yceB – Uncharacterized lipoprotein YceB in Escherichia coli

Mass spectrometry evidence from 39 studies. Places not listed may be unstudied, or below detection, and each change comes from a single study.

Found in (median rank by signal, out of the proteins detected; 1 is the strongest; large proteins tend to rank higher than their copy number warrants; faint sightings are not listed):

cultured cells (Escherichia coli with Escherichia phage hildybeyeler) — rank 990 of 2400 (1 study)
cultured cells (Escherichia coli with Piromyces finnis) — rank 830 of 1600 (1 study)
cultured cells — rank 990 of 1900 (33 studies, middle half 820 to 1100)
biofilm — rank 1300 of 2400 (1 study)
cultured cells (Escherichia coli with Escherichia virus T7) — rank 1700 of 2700 (1 study)

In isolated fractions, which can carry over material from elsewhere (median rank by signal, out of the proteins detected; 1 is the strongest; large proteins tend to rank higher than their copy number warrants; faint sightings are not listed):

cultured cells, insoluble fraction — rank 420 of 1900 (1 study)

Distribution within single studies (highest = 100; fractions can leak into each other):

fractions of cultured cells: Tris/Triton X-100-soluble fraction 100

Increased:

TMN-selected variant TMN_2 vs parental strain, both water controls [biofilms of Escherichia coli variant TMN_2 derived from strain Ec1655 vs biofilms of Escherichia coli strain Ec1655]: 3x (n=4)
editing-deficient IleRS vs wild-type IleRS, both with clpB deletion and valine added [Escherichia coli K-12 cells]: 1.8x (n=4)
editing-deficient IleRS vs wild-type IleRS, both with clpB deletion and norvaline added [Escherichia coli K-12 cells]: 1.6x (n=4)
valine added vs no addition, editing-deficient IleRS with clpB deletion [Escherichia coli K-12 cells]: 1.8x (n=4)
norvaline added vs no addition, editing-deficient IleRS with clpB deletion [Escherichia coli K-12 cells]: 1.9x (n=4); this study has 2 more such comparisons

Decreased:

90 min outgrowth vs stationary phase (0 min) [Escherichia coli K-12 cells growing in LB]: 3.6x (n=2)
hfq deletion vs wild type [Escherichia coli K-12 MG1655 cells grown in Gutnick minimal medium and nitrogen-starved for 24 h]: 1.5x (n=3)

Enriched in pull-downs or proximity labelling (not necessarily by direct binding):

DXPS pull-down vs blank control [pull-downs from Escherichia coli MG1655 lysate with His-tag immobilized DXPS]: 2.2x (n=3, technical repeats)
DXPS-ABP 1 adduct pull-down vs biotin control [pull-downs from Escherichia coli MG1655 lysate with immobilized DXPS-ABP 1 adducts]: 3x (n=3, technical repeats)

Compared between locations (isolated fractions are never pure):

Tris/Triton X-100-soluble fraction vs Tris-soluble fraction [Escherichia coli K-12 MG1655 cells grown in LB to early stationary phase]: quantified only in Triton-soluble (n=3)